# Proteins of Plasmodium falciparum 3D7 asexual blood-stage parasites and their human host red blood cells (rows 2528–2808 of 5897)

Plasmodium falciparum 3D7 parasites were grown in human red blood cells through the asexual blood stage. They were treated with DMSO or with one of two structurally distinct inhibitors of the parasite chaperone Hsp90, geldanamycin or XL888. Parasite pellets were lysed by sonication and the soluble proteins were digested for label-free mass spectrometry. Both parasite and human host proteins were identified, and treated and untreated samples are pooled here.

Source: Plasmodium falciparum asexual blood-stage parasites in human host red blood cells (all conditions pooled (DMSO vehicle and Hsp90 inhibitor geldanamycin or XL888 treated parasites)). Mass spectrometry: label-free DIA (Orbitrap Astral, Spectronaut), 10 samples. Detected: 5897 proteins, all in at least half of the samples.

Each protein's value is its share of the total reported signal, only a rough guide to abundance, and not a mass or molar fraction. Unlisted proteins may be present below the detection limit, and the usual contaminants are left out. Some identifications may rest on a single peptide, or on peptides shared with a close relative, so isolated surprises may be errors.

| gene | protein | organism | amount (ppm) |
| --- | --- | --- | --- |
| PF3D7_0811900 | RNA-binding protein, putative | Plasmodium falciparum | 57 |
| PF3D7_1122100 | GPI transamidase component GPI16, putative | Plasmodium falciparum | 57 |
| PF3D7_1205100 | O-phosphoseryl-tRNA(Sec) selenium transferase | Plasmodium falciparum | 57 |
| PF3D7_1344300 | Zinc finger protein, putative | Plasmodium falciparum | 57 |
| BAG2 | BAG family molecular chaperone regulator 2 | Homo sapiens | 57 |
| PF3D7_0829000 | CCAAT-box DNA binding protein subunit B | Plasmodium falciparum | 57 |
| TFG | Protein TFG | Homo sapiens | 57 |
| PF3D7_0902800 | Serine repeat antigen 9 | Plasmodium falciparum | 57 |
| PF3D7_1122400 | Uncharacterized protein | Plasmodium falciparum | 57 |
| PF3D7_1140800 | CID domain-containing protein | Plasmodium falciparum | 57 |
| PF3D7_1307300 | ATP-dependent RNA helicase | Plasmodium falciparum | 57 |
| PF3D7_0819500 | DUF155 domain-containing protein | Plasmodium falciparum | 57 |
| PF3D7_0423100 | AP complex subunit sigma | Plasmodium falciparum | 56 |
| KLHDC2 | Kelch domain-containing protein 2 | Homo sapiens | 56 |
| PF3D7_1005500 | Regulator of nonsense transcripts 1, putative | Plasmodium falciparum | 56 |
| ORC5 | Origin recognition complex subunit 5 | Plasmodium falciparum | 56 |
| PF3D7_1230900 | non-specific serine/threonine protein kinase | Plasmodium falciparum | 56 |
| PF3D7_0827800 | SET domain protein, putative | Plasmodium falciparum | 56 |
| ARHGAP1 | Rho GTPase-activating protein 1 | Homo sapiens | 56 |
| PF3D7_0505700 | Uncharacterized protein | Plasmodium falciparum | 56 |
| PF3D7_1106700 | DNA replication ATP-dependent helicase/nuclease DNA2, putative | Plasmodium falciparum | 56 |
| ICAM3 | Intercellular adhesion molecule 3 | Homo sapiens | 56 |
| PF3D7_0216400 | Vacuolar protein sorting-associated protein 45 | Plasmodium falciparum | 56 |
| PF3D7_0914900 | BSD-domain protein, putative | Plasmodium falciparum | 56 |
| PF3D7_0907200 | GTPase-activating protein, putative | Plasmodium falciparum | 56 |
| PF3D7_1426900 | Cytochrome b-c1 complex subunit 6 | Plasmodium falciparum | 56 |
| PF3D7_1035700 | Duffy binding-like merozoite surface protein | Plasmodium falciparum | 56 |
| PF3D7_0705500 | phosphoinositide 5-phosphatase | Plasmodium falciparum | 56 |
| PF3D7_1427300 | t-SNARE coiled-coil homology domain-containing protein | Plasmodium falciparum | 56 |
| PF3D7_1307800 | FHA domain-containing protein, putative | Plasmodium falciparum | 56 |
| PF3D7_0313800 | Zinc finger protein | Plasmodium falciparum | 56 |
| PF3D7_0726400 | Spatacsin C-terminal domain-containing protein | Plasmodium falciparum | 56 |
| PF3D7_1356200 | Mitochondrial import inner membrane translocase subunit TIM23, putative | Plasmodium falciparum | 56 |
| PF3D7_0209200 | Exosome complex component MTR3, putative | Plasmodium falciparum | 56 |
| PF3D7_0506900 | Rhomboid-like protease | Plasmodium falciparum | 56 |
| PF3D7_0924200 | Heptatricopeptide repeat-containing protein, putative | Plasmodium falciparum | 55 |
| PF3D7_1359300 | Exosome complex exonuclease RRP44 | Plasmodium falciparum | 55 |
| PF3D7_1032500 | Derlin | Plasmodium falciparum | 55 |
| PF3D7_0720500 | Uncharacterized protein | Plasmodium falciparum | 55 |
| PF3D7_1449400 | Crossover junction endonuclease MUS81 | Plasmodium falciparum | 55 |
| ERAP2 | Endoplasmic reticulum aminopeptidase 2 | Homo sapiens | 55 |
| PF3D7_0822100 | Mediator of RNA polymerase II transcription subunit 7 | Plasmodium falciparum | 55 |
| IscU | Iron-sulfur cluster assembly protein IscU | Plasmodium falciparum | 55 |
| PF3D7_1236400 | Uncharacterized protein | Plasmodium falciparum | 55 |
| PPP6R1 | Serine/threonine-protein phosphatase 6 regulatory subunit 1 | Homo sapiens | 55 |
| PF3D7_1357500 | DNA helicase, putative | Plasmodium falciparum | 55 |
| PF3D7_0729300 | 60S ribosomal export protein NMD3, putative | Plasmodium falciparum | 55 |
| SLC12A7 | Solute carrier family 12 member 7 | Homo sapiens | 55 |
| PF3D7_1458300 | Serine aminopeptidase S33 domain-containing protein | Plasmodium falciparum | 55 |
| PF3D7_0930800 | Uncharacterized protein | Plasmodium falciparum | 55 |
| ATP1B3 | Sodium/potassium-transporting ATPase subunit beta-3 | Homo sapiens | 55 |
| ATG4A | Cysteine protease ATG4A | Homo sapiens | 55 |
| TSN | Translin | Homo sapiens | 55 |
| PF3D7_1038900 | Esterase, putative | Plasmodium falciparum | 55 |
| PF3D7_1417700 | DEK-C domain-containing protein | Plasmodium falciparum | 55 |
| PF3D7_0707600 | Mediator of RNA polymerase II transcription subunit 10, putative | Plasmodium falciparum | 55 |
| CTPS2 | CTP synthase 2 | Homo sapiens | 55 |
| PF3D7_0310200 | Phd finger protein, putative | Plasmodium falciparum | 55 |
| PF3D7_1453900 | Uncharacterized protein | Plasmodium falciparum | 55 |
| PF3D7_0908800 | Mitochondrial carrier protein, putative | Plasmodium falciparum | 55 |
| PF3D7_0816000 | Ribosome assembly protein RRB1, putative | Plasmodium falciparum | 55 |
| C4BPA | C4b-binding protein alpha chain | Homo sapiens | 55 |
| TAGLN2 | Transgelin-2 | Homo sapiens | 55 |
| CHMP6 | Charged multivesicular body protein 6 | Homo sapiens | 55 |
| PF3D7_1009600 | Protein phosphatase | Plasmodium falciparum | 55 |
| MyoA | Myosin-A | Plasmodium falciparum | 54 |
| RANGAP1 | Ran GTPase-activating protein 1 | Homo sapiens | 54 |
| SH3GLB2 | Endophilin-B2 | Homo sapiens | 54 |
| PF3D7_1458100 | Protein PET117, putative | Plasmodium falciparum | 54 |
| PF3D7_1230500 | WD repeat-containing protein, putative | Plasmodium falciparum | 54 |
| BCAP29 | B-cell receptor-associated protein 29 | Homo sapiens | 54 |
| PF3D7_1241200 | Uncharacterized protein | Plasmodium falciparum | 54 |
| PF3D7_1360400 | Uncharacterized protein | Plasmodium falciparum | 54 |
| SNAP23 | Synaptosomal-associated protein 23 | Homo sapiens | 54 |
| PF3D7_0510500 | DNA topoisomerase | Plasmodium falciparum | 54 |
| PF3D7_0524800 | Ubiquitin fusion degradation protein 1, putative | Plasmodium falciparum | 54 |
| PPP2R1B | Serine/threonine-protein phosphatase 2A 65 kDa regulatory subunit A beta isoform | Homo sapiens | 54 |
| PF3D7_1349100 | Nucleoside diphosphate hydrolase, putative | Plasmodium falciparum | 54 |
| PF3D7_1339300 | Tetratricopeptide repeat protein | Plasmodium falciparum | 54 |
| TNS1 | Tensin-1 | Homo sapiens | 54 |
| DZIP3 | E3 ubiquitin-protein ligase DZIP3 | Homo sapiens | 54 |
| PF3D7_1469100 | SNARE protein | Plasmodium falciparum | 54 |
| PF3D7_0615000 | Uncharacterized protein | Plasmodium falciparum | 54 |
| PF3D7_1215400 | Uncharacterized protein | Plasmodium falciparum | 54 |
| YVH1 | Dual specificity protein phosphatase YVH1 | Plasmodium falciparum | 54 |
| PF3D7_1462700 | Cytochrome c1, putative | Plasmodium falciparum | 54 |
| PF3D7_0809500 | Histone acetyltransferase subunit NuA4, putative | Plasmodium falciparum | 54 |
| PF3D7_0816200 | Vacuolar protein sorting-associated protein 2, putative | Plasmodium falciparum | 54 |
| PSME2 | Proteasome activator complex subunit 2 | Homo sapiens | 54 |
| VPS28 | Vacuolar protein sorting-associated protein 28 homolog | Homo sapiens | 54 |
| UGGT1 | UDP-glucose:glycoprotein glucosyltransferase 1 | Homo sapiens | 54 |
| PF3D7_0202600.2 | Nucleic acid binding protein, putative | Plasmodium falciparum | 54 |
| PF3D7_0935400 | Gametocyte development protein 1 | Plasmodium falciparum | 54 |
| PF3D7_1018300 | Peptidase, putative | Plasmodium falciparum | 54 |
| PF3D7_0832500 | Rifin | Plasmodium falciparum | 53 |
| CS | Chorismate synthase | Plasmodium falciparum | 53 |
| PF3D7_1455900 | Polyprenol reductase | Plasmodium falciparum | 53 |
| PF3D7_1401300 | Epoxide hydrolase 2 | Plasmodium falciparum | 53 |
| PF3D7_0910600 | SNARE protein | Plasmodium falciparum | 53 |
| PF3D7_1116400 | Guanine nucleotide-exchange factor SEC12 | Plasmodium falciparum | 53 |
| PF3D7_1459800 | Bax inhibitor 1, putative | Plasmodium falciparum | 53 |
| LIN7A | Protein lin-7 homolog A | Homo sapiens | 53 |
| PF3D7_0613100 | Dolichol phosphate-mannose biosynthesis regulatory protein | Plasmodium falciparum | 53 |
| PF3D7_1305900 | Uncharacterized protein | Plasmodium falciparum | 53 |
| PF3D7_1329600 | Uncharacterized protein | Plasmodium falciparum | 53 |
| PF3D7_1352800 | Vacuolar fusion protein MON1, putative | Plasmodium falciparum | 53 |
| CSNK2A2 | Casein kinase II subunit alpha' | Homo sapiens | 53 |
| PF3D7_0800200 | Erythrocyte membrane protein 1, PfEMP1 | Plasmodium falciparum | 53 |
| PF3D7_1017600 | Inhibitor of growth protein N-terminal histone-binding domain-containing protein | Plasmodium falciparum | 53 |
| MOB1B | MOB kinase activator 1B | Homo sapiens | 53 |
| PF3D7_1024200 | RNA-binding protein, putative | Plasmodium falciparum | 53 |
| PF3D7_1412900.1 | E2 ubiquitin-conjugating enzyme | Plasmodium falciparum | 53 |
| PF3D7_1344700 | Uncharacterized protein | Plasmodium falciparum | 53 |
| PF3D7_0935600 | Gametocytogenesis-implicated protein | Plasmodium falciparum | 53 |
| SNF8 | Vacuolar-sorting protein SNF8 | Homo sapiens | 53 |
| PF3D7_0516300 | tRNA pseudouridine synthase, putative | Plasmodium falciparum | 53 |
| ACO1 | Cytoplasmic aconitate hydratase | Homo sapiens | 53 |
| PF3D7_1238500 | Uncharacterized protein | Plasmodium falciparum | 53 |
| PF3D7_0924100 | Uncharacterized protein | Plasmodium falciparum | 53 |
| CAST | Calpastatin | Homo sapiens | 53 |
| PF3D7_0827000 | ATP-dependent RNA helicase DBP10, putative | Plasmodium falciparum | 53 |
| ACTA1 | Actin, alpha skeletal muscle | Homo sapiens | 53 |
| PF3D7_1432000 | Syntaxin, Qa-SNARE family | Plasmodium falciparum | 53 |
| CUL1 | Cullin-1 | Homo sapiens | 53 |
| PRKAR1B | cAMP-dependent protein kinase type I-beta regulatory subunit | Homo sapiens | 53 |
| PF3D7_0910900 | DNA primase large subunit | Plasmodium falciparum | 53 |
| PF3D7_0723400 | Uncharacterized protein | Plasmodium falciparum | 53 |
| SARS1 | Serine--tRNA ligase, cytoplasmic | Homo sapiens | 53 |
| PEBP1 | Phosphatidylethanolamine-binding protein 1 | Homo sapiens | 53 |
| MAT2A | S-adenosylmethionine synthase isoform type-2 | Homo sapiens | 53 |
| PF3D7_1037600 | DNA helicase | Plasmodium falciparum | 53 |
| PF3D7_1135600 | Condensin-2 complex subunit D3, putative | Plasmodium falciparum | 53 |
| CTPS1 | CTP synthase 1 | Homo sapiens | 53 |
| HLA-B | HLA class I histocompatibility antigen, B alpha chain | Homo sapiens | 53 |
| PPIB | Peptidyl-prolyl cis-trans isomerase B | Homo sapiens | 53 |
| UBE2I | SUMO-conjugating enzyme UBC9 | Homo sapiens | 52 |
| PF3D7_1369400 | Uncharacterized protein | Plasmodium falciparum | 52 |
| PF3D7_1310000 | ATP synthase subunit O, mitochondrial, putative | Plasmodium falciparum | 52 |
| GUCD1 | Protein GUCD1 | Homo sapiens | 52 |
| MFSD2B | Sphingosine-1-phosphate transporter MFSD2B | Homo sapiens | 52 |
| PF3D7_0717400 | Queuine tRNA-ribosyltransferase, putative | Plasmodium falciparum | 52 |
| PGD | 6-phosphogluconate dehydrogenase, decarboxylating | Homo sapiens | 52 |
| PF3D7_1339700 | Uncharacterized protein | Plasmodium falciparum | 52 |
| PF3D7_0619200 | Uncharacterized protein | Plasmodium falciparum | 52 |
| DNAJC9 | DnaJ homolog subfamily C member 9 | Homo sapiens | 52 |
| PEPD | Xaa-Pro dipeptidase | Homo sapiens | 52 |
| PF3D7_0618500 | L-lactate dehydrogenase | Plasmodium falciparum | 52 |
| PF3D7_0928900 | guanylate kinase | Plasmodium falciparum | 52 |
| MACROH2A1 | Core histone macro-H2A.1 | Homo sapiens | 52 |
| PF3D7_1452400 | Homeobox-containing protein | Plasmodium falciparum | 52 |
| PF3D7_1119400 | HECT-type E3 ubiquitin transferase | Plasmodium falciparum | 52 |
| PF3D7_1403100 | Condensin complex subunit 1, putative | Plasmodium falciparum | 52 |
| PF3D7_0824200 | Uncharacterized protein | Plasmodium falciparum | 52 |
| PF3D7_1435300 | Glutamate synthase | Plasmodium falciparum | 52 |
| FKBP4 | Peptidyl-prolyl cis-trans isomerase FKBP4 | Homo sapiens | 52 |
| PF3D7_0314400 | Serine/threonine-protein phosphatase | Plasmodium falciparum | 52 |
| PF3D7_0218600 | Patatin-like phospholipase, putative | Plasmodium falciparum | 52 |
| PF3D7_1409400 | COPI associated protein | Plasmodium falciparum | 52 |
| PF3D7_1458800 | DNA-directed RNA polymerase III subunit RPC5, putative | Plasmodium falciparum | 52 |
| COPS2 | COP9 signalosome complex subunit 2 | Homo sapiens | 52 |
| PF3D7_1125400 | Mitochondrial import inner membrane translocase subunit TIM44, putative | Plasmodium falciparum | 52 |
| PF3D7_1475900 | KELT protein | Plasmodium falciparum | 52 |
| GSTT1 | Glutathione S-transferase theta-1 | Homo sapiens | 52 |
| CORO7 | Coronin-7 | Homo sapiens | 51 |
| MCM5 | DNA replication licensing factor MCM5 | Homo sapiens | 51 |
| PF3D7_1143800 | Oocyst capsule protein Cap93, putative | Plasmodium falciparum | 51 |
| PF3D7_0708500 | Heat shock protein 86 family protein | Plasmodium falciparum | 51 |
| PF3D7_1221800 | Uncharacterized protein | Plasmodium falciparum | 51 |
| PF3D7_1244200 | General transcription factor IIH subunit 4 | Plasmodium falciparum | 51 |
| GMPPB | Mannose-1-phosphate guanylyltransferase catalytic subunit beta | Homo sapiens | 51 |
| FTH1 | Ferritin heavy chain | Homo sapiens | 51 |
| PF3D7_0506800 | Transcription factor 25, putative | Plasmodium falciparum | 51 |
| PF3D7_1472200 | Histone deacetylase, putative | Plasmodium falciparum | 51 |
| PF3D7_0918600 | DNA 3'-5' helicase | Plasmodium falciparum | 51 |
| FAM186A | Protein FAM186A | Homo sapiens | 51 |
| PF3D7_1119200 | DUF1764 domain-containing protein | Plasmodium falciparum | 51 |
| PF3D7_1127800 | TFIIS central domain-containing protein, putative | Plasmodium falciparum | 51 |
| PF3D7_1119900 | Protein transport protein SEC16, putative | Plasmodium falciparum | 51 |
| PF3D7_1368300 | RING-type E3 ubiquitin transferase | Plasmodium falciparum | 51 |
| ATP7B | Copper-transporting ATPase 2 | Homo sapiens | 51 |
| PF3D7_1456300 | Uncharacterized protein | Plasmodium falciparum | 51 |
| PF3D7_0709300 | Mediator of RNA polymerase II transcription subunit 14 | Plasmodium falciparum | 51 |
| MOGS | Mannosyl-oligosaccharide glucosidase | Homo sapiens | 51 |
| PF3D7_1443500 | Poly(A)-specific ribonuclease PARN, putative | Plasmodium falciparum | 51 |
| STRADB | STE20-related kinase adapter protein beta | Homo sapiens | 51 |
| PF3D7_0921200 | Uncharacterized protein | Plasmodium falciparum | 51 |
| MAGOHB | Protein mago nashi homolog 2 | Homo sapiens | 51 |
| NME1 | Nucleoside diphosphate kinase A | Homo sapiens | 51 |
| PF3D7_0923400 | Uncharacterized protein | Plasmodium falciparum | 51 |
| PF3D7_1419000 | FHA domain-containing protein | Plasmodium falciparum | 51 |
| PF3D7_0811000 | Cullin-1, putative | Plasmodium falciparum | 51 |
| UBXN1 | UBX domain-containing protein 1 | Homo sapiens | 51 |
| PF3D7_0201600 | PHISTb domain-containing RESA-like protein 1 | Plasmodium falciparum | 51 |
| GUK1 | Guanylate kinase | Homo sapiens | 51 |
| PF3D7_1316900 | Enhancer of polycomb-like protein | Plasmodium falciparum | 51 |
| PF3D7_0412700 | Erythrocyte membrane protein 1, PfEMP1 | Plasmodium falciparum | 51 |
| CSNK1G1 | Casein kinase I isoform gamma-1 | Homo sapiens | 51 |
| TUBA1B | Tubulin alpha-1B chain | Homo sapiens | 51 |
| AGO3 | Protein argonaute-3 | Homo sapiens | 51 |
| ACOT7 | Cytosolic acyl coenzyme A thioester hydrolase | Homo sapiens | 51 |
| PF3D7_0424700 | Serine/threonine protein kinase, FIKK family | Plasmodium falciparum | 50 |
| PRKCSH | Glucosidase 2 subunit beta | Homo sapiens | 50 |
| PF3D7_0217700 | E2F-associated phosphoprotein, putative | Plasmodium falciparum | 50 |
| PF3D7_0423500 | Glideosome associated protein with multiple membrane spans 2 | Plasmodium falciparum | 50 |
| PF3D7_0103300 | RING-type domain-containing protein | Plasmodium falciparum | 50 |
| AKR1A1 | Aldo-keto reductase family 1 member A1 | Homo sapiens | 50 |
| NUDT5 | ADP-sugar pyrophosphatase | Homo sapiens | 50 |
| PF3D7_1432500 | RNA methyltransferase, putative | Plasmodium falciparum | 50 |
| PF3D7_1209900 | ABC transporter B family member 7, putative | Plasmodium falciparum | 50 |
| DAZAP1 | DAZ-associated protein 1 | Homo sapiens | 50 |
| PF3D7_0930900 | NifU-like protein, putative | Plasmodium falciparum | 50 |
| PF3D7_0708900 | Protein SCO1, putative | Plasmodium falciparum | 50 |
| PF3D7_1029200 | WD repeat-containing protein, putative | Plasmodium falciparum | 50 |
| VPS37C | Vacuolar protein sorting-associated protein 37C | Homo sapiens | 50 |
| CEACAM1 | Cell adhesion molecule CEACAM1 | Homo sapiens | 50 |
| PFD1115c | Uncharacterized protein PFD1115c | Plasmodium falciparum | 50 |
| PF3D7_1367400 | PUM-HD domain-containing protein | Plasmodium falciparum | 50 |
| PF3D7_1418200 | Uncharacterized protein | Plasmodium falciparum | 50 |
| MAP2K3 | Dual specificity mitogen-activated protein kinase kinase 3 | Homo sapiens | 50 |
| PF3D7_0520800 | Uncharacterized protein | Plasmodium falciparum | 50 |
| PF3D7_0932600 | Apicoplast ribosomal protein S6, putative | Plasmodium falciparum | 50 |
| PF3D7_0513200 | Cleavage/polyadenylation specificity factor A subunit C-terminal domain-containing protein | Plasmodium falciparum | 50 |
| PF3D7_0306700 | ER membrane protein complex subunit 5, putative | Plasmodium falciparum | 50 |
| PF3D7_1012300 | Cytochrome b-c1 complex subunit 7, putative | Plasmodium falciparum | 50 |
| PF3D7_1362700 | Asparagine-rich antigen Pfa35-2 | Plasmodium falciparum | 50 |
| ACTR1A | Alpha-centractin | Homo sapiens | 50 |
| THOP1 | Thimet oligopeptidase | Homo sapiens | 50 |
| MAL7P1.13 | Uncharacterized protein | Plasmodium falciparum | 50 |
| PF3D7_0911200 | Uncharacterized protein | Plasmodium falciparum | 50 |
| CHMP1B | Charged multivesicular body protein 1b | Homo sapiens | 50 |
| MTAP | S-methyl-5'-thioadenosine phosphorylase | Homo sapiens | 50 |
| PF3D7_0512300 | CDK-activating kinase assembly factor MAT1 | Plasmodium falciparum | 50 |
| PF3D7_0307700 | Uncharacterized protein | Plasmodium falciparum | 50 |
| PF3D7_1345900 | Kinetochore protein SPC25 | Plasmodium falciparum | 50 |
| PF3D7_0520700 | CDC73 domain-containing protein, putative | Plasmodium falciparum | 50 |
| VPS36 | Vacuolar protein-sorting-associated protein 36 | Homo sapiens | 50 |
| PF3D7_1436700 | Heptatricopeptide repeat-containing protein | Plasmodium falciparum | 50 |
| NUDCD2 | NudC domain-containing protein 2 | Homo sapiens | 50 |
| MT-CO2 | Cytochrome c oxidase subunit 2 | Homo sapiens | 50 |
| PF3D7_0719900 | Trs120/TRAPPC9 first Ig-like domain-containing protein | Plasmodium falciparum | 50 |
| PF3D7_1364200 | Nucleoporin NUP205, putative | Plasmodium falciparum | 50 |
| PF3D7_1302900 | Heptatricopeptide repeat-containing protein | Plasmodium falciparum | 50 |
| PRDX5 | Peroxiredoxin-5, mitochondrial | Homo sapiens | 50 |
| AP4S1 | AP-4 complex subunit sigma-1 | Homo sapiens | 50 |
| PF3D7_1013900 | Translation initiation factor eIF2B subunit delta | Plasmodium falciparum | 49 |
| PF3D7_1226800 | ubiquitinyl hydrolase 1 | Plasmodium falciparum | 49 |
| PF3D7_1475600 | Bromodomain protein, putative | Plasmodium falciparum | 49 |
| PF3D7_0512900 | AKAP-like protein | Plasmodium falciparum | 49 |
| PF3D7_1316800 | Protein transport protein SEC20, putative | Plasmodium falciparum | 49 |
| PF3D7_1322200 | TOG domain-containing protein | Plasmodium falciparum | 49 |
| PF3D7_0628600 | DNA methyltransferase 1-associated protein 1, putative | Plasmodium falciparum | 49 |
| GRK6 | G protein-coupled receptor kinase 6 | Homo sapiens | 49 |
| PF3D7_0319700 | ABC transporter I family member 1, putative | Plasmodium falciparum | 49 |
| PF3D7_1402100 | tRNA pseudouridine(55) synthase | Plasmodium falciparum | 49 |
| PF3D7_1333200 | Ubiquitin-like 1-activating enzyme E1A | Plasmodium falciparum | 49 |
| EPS15 | Epidermal growth factor receptor substrate 15 | Homo sapiens | 49 |
| PF3D7_0720000 | Exosome complex component CSL4, putative | Plasmodium falciparum | 49 |
| DDT | D-dopachrome decarboxylase | Homo sapiens | 49 |
| MAPK1IP1L | MAPK-interacting and spindle-stabilizing protein-like | Homo sapiens | 49 |
| PF3D7_1460100 | FYVE and coiled-coil domain-containing protein | Plasmodium falciparum | 49 |
| PF3D7_1307700 | TOM1-like protein, putative | Plasmodium falciparum | 49 |
| COMMD10 | COMM domain-containing protein 10 | Homo sapiens | 49 |
| PF3D7_0715500 | ATP synthase subunit epsilon, mitochondrial, putative | Plasmodium falciparum | 49 |
| PRAF2 | PRA1 family protein 2 | Homo sapiens | 49 |
| PF3D7_1366400 | Rhoptry protein RHOP148 | Plasmodium falciparum | 49 |
| BMP2K | BMP-2-inducible protein kinase | Homo sapiens | 49 |
| PF3D7_0409100 | U4/U6 small nuclear ribonucleoprotein PRP31, putative | Plasmodium falciparum | 49 |
| PF3D7_1238300 | Pre-mRNA-splicing factor CWC22, putative | Plasmodium falciparum | 49 |
| PRRC1 | Protein PRRC1 | Homo sapiens | 49 |
| PF3D7_1251400 | Uncharacterized protein | Plasmodium falciparum | 49 |
| HNRNPR | Heterogeneous nuclear ribonucleoprotein R | Homo sapiens | 49 |
| TM9SF3 | Transmembrane 9 superfamily member 3 | Homo sapiens | 49 |
| CAP1 | Adenylyl cyclase-associated protein 1 | Homo sapiens | 49 |
| GMDS | GDP-mannose 4,6 dehydratase | Homo sapiens | 49 |
| PF3D7_1410300 | WD repeat-containing protein, putative | Plasmodium falciparum | 49 |
| PF3D7_0804500 | RAVE complex protein Rav1 C-terminal domain-containing protein | Plasmodium falciparum | 49 |
| PF3D7_0615700 | RNA and export factor binding protein, putative | Plasmodium falciparum | 49 |
| PF3D7_1230000 | TBC domain-containing protein, putative | Plasmodium falciparum | 49 |
| PF3D7_1337000 | Mitochondrial intermediate peptidase, putative | Plasmodium falciparum | 49 |
| PF3D7_1220100 | Pre-mRNA-processing factor 17, putative | Plasmodium falciparum | 49 |
| MVD | Diphosphomevalonate decarboxylase | Homo sapiens | 49 |